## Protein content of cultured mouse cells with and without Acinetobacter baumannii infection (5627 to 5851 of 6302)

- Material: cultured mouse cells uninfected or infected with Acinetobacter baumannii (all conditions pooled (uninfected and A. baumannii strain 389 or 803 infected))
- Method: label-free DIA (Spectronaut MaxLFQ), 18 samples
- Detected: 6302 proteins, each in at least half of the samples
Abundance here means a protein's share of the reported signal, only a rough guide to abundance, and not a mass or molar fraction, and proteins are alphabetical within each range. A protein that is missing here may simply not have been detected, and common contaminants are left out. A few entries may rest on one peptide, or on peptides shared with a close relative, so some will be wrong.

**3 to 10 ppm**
Abcb8 (Mitochondrial potassium channel ATP-binding subunit); Abhd1 (Protein ABHD1); Acot11 (Acyl-coenzyme A thioesterase 11); Adprm (Manganese-dependent ADP-ribose/CDP-alcohol diphosphatase); Aff4 (AF4/FMR2 family member 4); Afg1l (AFG1-like ATPase); Akna (Microtubule organization protein AKNA); Ankrd40 (Ankyrin repeat domain-containing protein 40); Ankrd49 (Ankyrin repeat domain-containing protein 49).
Arg1 (Arginase-1); Arhgef18 (Rho guanine nucleotide exchange factor 18); Arl14ep (ARL14 effector protein); Aspm (Abnormal spindle-like microcephaly-associated protein homolog); Asxl2 (Putative Polycomb group protein ASXL2); Atf6 (Cyclic AMP-dependent transcription factor ATF-6 alpha); Atp13a2 (Polyamine-transporting ATPase 13A2); B3galt4 (Beta-1,3-galactosyltransferase 4); B4galt7 (Beta-1,4-galactosyltransferase 7).
Bcas3 (BCAS3 microtubule associated cell migration factor); Becn1 (Beclin-1); Birc5 (Baculoviral IAP repeat-containing protein 5); Bloc1s6 (Biogenesis of lysosome-related organelles complex 1 subunit 6); Bnip3 (BCL2/adenovirus E1B 19 kDa protein-interacting protein 3); Brca1 (Breast cancer type 1 susceptibility protein homolog); Brd9 (Bromodomain-containing protein 9); Brf1 (Transcription factor IIIB 90 kDa subunit); Btbd2 (BTB (POZ) domain containing 2).
Btbd9 (BTB/POZ domain-containing protein 9); Cacul1 (CDK2-associated and cullin domain-containing protein 1); Camkk2 (Calcium/calmodulin-dependent protein kinase kinase 2); Caskin2 (Caskin-2); Ccdc88a (Girdin); Ccnl1 (Cyclin-L1); Ccrl2 (C-C chemokine receptor-like 2); Cd40 (Tumor necrosis factor receptor superfamily member 5); Cdan1 (Codanin-1).
Cdc45 (Cell division control protein 45 homolog); Cdca5 (Sororin); Cdk12 (Cyclin-dependent kinase 12); Cdk2ap1 (Cyclin-dependent kinase 2-associated protein 1); Cdk8 (Cyclin-dependent kinase 8); Cenpc (Centromere protein C); Cenpf (Centromere protein F); Cenpt (Centromere protein T); Chd5 (Chromodomain-helicase-DNA-binding protein 5).
Cit (Citron Rho-interacting kinase); Clspn (Claspin); Cmip (C-Maf-inducing protein); Cnep1r1 (Nuclear envelope phosphatase-regulatory subunit 1); Cox11 (Cytochrome c oxidase assembly protein COX11, mitochondrial); Creb5 (Cyclic AMP-responsive element-binding protein 5); Ctnnd2 (Catenin delta-2); Ddb2 (DNA damage-binding protein 2); Ddx11 (ATP-dependent DNA helicase DDX11).
Diablo (Diablo IAP-binding mitochondrial protein); Dock9 (Dedicator of cytokinesis protein 9); Dpcd (Protein DPCD); DSCC1 (Sister chromatid cohesion protein DCC1); Ece1 (Endothelin-converting enzyme 1); Eef2kmt (Protein-lysine N-methyltransferase EEF2KMT); Entpd1 (Ectonucleoside triphosphate diphosphohydrolase 1); Etnk1 (Ethanolamine kinase 1); F11r (Junctional adhesion molecule A).
Fam76a (Protein FAM76A); Fbxo42 (F-box only protein 42); Fez2 (Fasciculation and elongation protein zeta-2); Firrm (FIGNL1-interacting regulator of recombination and mitosis); Fiz1 (Flt3-interacting zinc finger protein 1); Flcn (Folliculin); Flvcr1 (Choline/ethanolamine transporter FLVCR1); Foxp1 (Forkhead box P1); Gemin7 (Gem-associated protein 7).
Ggact (Gamma-glutamylaminecyclotransferase); Ghdc (GH3 domain-containing protein); Gid4 (Glucose-induced degradation protein 4 homolog); Glt8d1 (Glycosyltransferase 8 domain-containing protein 1); Gm50478 (Predicted gene, 50478); Gm5431 (Predicted gene 5431); Grpel2 (GrpE protein homolog 2, mitochondrial); Gtf2h1 (General transcription factor IIH subunit 1); Hdac4 (Histone deacetylase 4).
Hif1an (Hypoxia-inducible factor 1-alpha inhibitor); Hook2 (Protein Hook homolog 2); Idua (Alpha-L-iduronidase); Ift27 (Intraflagellar transport protein 27 homolog); Irf7 (Interferon regulatory factor 7); Itgb5 (Integrin beta-5); Itpripl2 (Inositol 1,4,5-trisphosphate receptor-interacting protein-like 2); Jarid2 (Protein Jumonji); Jup (Junction plakoglobin).
Kdm4a (Lysine-specific demethylase 4A); Kif21a (Kinesin-like protein KIF21A); Klhdc2 (Kelch domain-containing protein 2); Knstrn (Small kinetochore-associated protein); Limk2 (LIM domain kinase 2); Lmbrd2 (G-protein coupled receptor-associated protein LMBRD2); Lrmda (Leucine-rich melanocyte differentiation-associated protein); Lrrc8c (Volume-regulated anion channel subunit LRRC8C); Lrrc8d (Volume-regulated anion channel subunit LRRC8D).
Lztr1 (Leucine-zipper-like transcriptional regulator 1); Maged2 (MAGE family member D2); Map2k7 (Dual specificity mitogen-activated protein kinase kinase 7); Map3k1 (Mitogen-activated protein kinase kinase kinase 1); Map3k3 (Mitogen-activated protein kinase kinase kinase 3); Mboat7 (Membrane-bound acylglycerophosphatidylinositol O-acyltransferase MBOAT7); Mdm4 (Protein Mdm4); Med31 (Mediator of RNA polymerase II transcription subunit 31); Med9 (Mediator of RNA polymerase II transcription subunit 9).
Mef2d (Myocyte enhancer factor 2D); Mertk (Tyrosine-protein kinase Mer); Mettl18 (Histidine protein methyltransferase 1 homolog); Mlh1 (DNA mismatch repair protein Mlh1); Mphosph8 (M-phase phosphoprotein 8); Mtbp (Mdm2-binding protein); Mtfr2 (Mitochondrial fission regulator 2); Mtif3 (Translation initiation factor IF-3, mitochondrial); Mtm1 (Myotubularin).
Nabp2 (SOSS complex subunit B1); Nars2 (Asparaginyl-tRNA synthetase); Nck2 (Cytoplasmic protein NCK2); Ndor1 (NADPH-dependent diflavin oxidoreductase 1); Ndst2 (Bifunctional heparan sulfate N-deacetylase/N-sulfotransferase 2); Nectin1 (Nectin-1); Nfam1 (NFAT activation molecule 1); Nfat5 (Nuclear factor of activated T-cells 5); Nfia (CCAAT-box-binding transcription factor).
Nlrc4 (NLR family CARD domain-containing protein 4); Nrde2 (Nuclear exosome regulator NRDE2); Nsmce3 (Non-structural maintenance of chromosomes element 3 homolog); Nsun5 (28S rRNA (cytosine-C(5))-methyltransferase); Pacs2 (Phosphofurin acidic cluster sorting protein 2); Pars2 (Probable proline--tRNA ligase, mitochondrial); Pask (PAS domain-containing serine/threonine-protein kinase); Pcf11 (Pre-mRNA cleavage complex 2 protein Pcf11); Pde8a (High affinity cAMP-specific and IBMX-insensitive 3',5'-cyclic phosphodiesterase 8A).
Pet117 (Protein PET117 homolog, mitochondrial); Pex7 (Peroxisomal targeting signal 2 receptor); Phf11 (PHD finger protein 11); Phlda1 (Pleckstrin homology-like domain family A member 1); Phldb1 (Pleckstrin homology-like domain family B member 1); Phykpl (5-phosphohydroxy-L-lysine phospho-lyase); Pigg (GPI ethanolamine phosphate transferase 2); Pik3ca (Phosphatidylinositol 4,5-bisphosphate 3-kinase catalytic subunit alpha isoform); Plau (Urokinase-type plasminogen activator).
Plcb2 (1-phosphatidylinositol 4,5-bisphosphate phosphodiesterase beta-2); Plcd1 (1-phosphatidylinositol 4,5-bisphosphate phosphodiesterase delta-1); Plcd3 (1-phosphatidylinositol 4,5-bisphosphate phosphodiesterase delta-3); Pnpla2 (Patatin-like phospholipase domain-containing protein 2); Pnpla7 (Patatin-like phospholipase domain-containing protein 7); Polr3e (DNA-directed RNA polymerase III subunit RPC5); Pomp (Proteasome maturation protein); Pop7 (Ribonuclease P protein subunit p20); Prkd2 (Serine/threonine-protein kinase D2).
Proser1 (Proline and serine-rich protein 1); Ptcd1 (Pentatricopeptide repeat-containing protein 1, mitochondrial); Ptrhd1 (Putative peptidyl-tRNA hydrolase PTRHD1); Pyroxd2 (Pyridine nucleotide-disulfide oxidoreductase domain-containing protein 2); Q922M7 (Ashwin); Rab3a (Ras-related protein Rab-3A); Rcc1l (RCC1-like G exchanging factor-like protein); Rfx5 (DNA-binding protein Rfx5); Rint1 (RAD50-interacting protein 1).
Ripor1 (Rho family-interacting cell polarization regulator 1); Rmdn2 (Regulator of microtubule dynamics protein 2); Rmnd1 (Required for meiotic nuclear division protein 1 homolog); Rnf170 (E3 ubiquitin-protein ligase RNF170); Rps6kc1 (Ribosomal protein S6 kinase delta-1); Rtf2 (Replication termination factor 2); Scrn2 (Secernin-2); Scrn3 (Secernin-3); Sde2 (Splicing regulator SDE2).
Sesn2 (Sestrin-2); Sharpin (Sharpin); Sidt2 (SID1 transmembrane family member 2); Sin3b (Paired amphipathic helix protein Sin3b); Skil (Ski-like protein); Slc12a2 (Solute carrier family 12 member 2); Slc25a30 (Kidney mitochondrial carrier protein 1); Slc38a10 (Solute carrier family 38 member 10); Slc50a1 (Sugar transporter SWEET1).
Smdt1 (Essential MCU regulator, mitochondrial); Smyd2 (N-lysine methyltransferase SMYD2); Srd5a3 (Polyprenal reductase); Ssh2 (Protein phosphatase Slingshot homolog 2); St8sia4 (CMP-N-acetylneuraminate-poly-alpha-2,8-sialyltransferase); Supt7l (STAGA complex 65 subunit gamma); Tab2 (TGF-beta-activated kinase 1 and MAP3K7-binding protein 2); Taf1c (TATA box-binding protein-associated factor RNA polymerase I subunit C); Tbc1d25 (TBC1 domain family member 25).
Tcp11l1 (T-complex protein 11-like protein 1); Ten1 (CST complex subunit TEN1); Tex2 (Testis-expressed protein 2); Tfdp1 (Transcription factor Dp-1); Thg1l (Probable tRNA(His) guanylyltransferase); Tlr1/Tlr6 (Toll-like receptor 1); Tlr8 (Toll-like receptor 8); Tmco3 (Transmembrane and coiled-coil domain-containing protein 3); Tmem181a (Transmembrane protein 181A).
Trem2 (Triggering receptor expressed on myeloid cells 2); Trerf1 (Transcriptional-regulating factor 1); Trmt10a (tRNA methyltransferase 10 homolog A); Trps1 (Zinc finger transcription factor Trps1); Ttc7b (Tetratricopeptide repeat protein 7B); Ttf1 (Transcription termination factor 1); Tti2 (TELO2-interacting protein 2); Ubr3 (E3 ubiquitin-protein ligase UBR3); Ulk3 (Serine/threonine-protein kinase ULK3).
Uqcc5 (Ubiquinol-cytochrome c reductase complex assembly factor 5); Usp28 (Ubiquitin carboxyl-terminal hydrolase 28); Usp45 (Ubiquitin carboxyl-terminal hydrolase 45); Utp14b (U3 small nucleolar RNA-associated protein 14 homolog B); Vcpkmt (Protein N-lysine methyltransferase METTL21D); Wdr47 (WD repeat-containing protein 47); Wdr73 (Integrator complex assembly factor WDR73); Whr1 (Winged helix repair factor 1); Xxylt1 (Xyloside xylosyltransferase 1).
Zbtb21 (Zinc finger and BTB domain containing 21); Zbtb7b (Zinc finger and BTB domain-containing protein 7B); Zc3h8 (Zinc finger CCCH domain-containing protein 8); Zdhhc21 (Palmitoyltransferase ZDHHC21); Zfyve1 (Zinc finger FYVE domain-containing protein 1); Znf22 (Zinc finger protein 22); Znf281 (Zinc finger protein 281); Znf687 (Zinc finger protein 687); Zranb3 (DNA annealing helicase and endonuclease ZRANB3).